## LOC100815417 (Serine hydroxymethyltransferase), Glycine max

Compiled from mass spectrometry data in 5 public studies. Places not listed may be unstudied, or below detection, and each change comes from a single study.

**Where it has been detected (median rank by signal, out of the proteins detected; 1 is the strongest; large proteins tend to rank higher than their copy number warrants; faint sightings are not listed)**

* root | #19 of 5500 (1 study)
* radicle | #58 of 3100 (1 study)
* seed | #160 of 3500 (1 study)
* alternative protein food | #210 of 4300 (1 study)
* tofu | #390 of 1300 (1 study)
* miso (microbial community with Glycine max) | #700 of 1200 (1 study)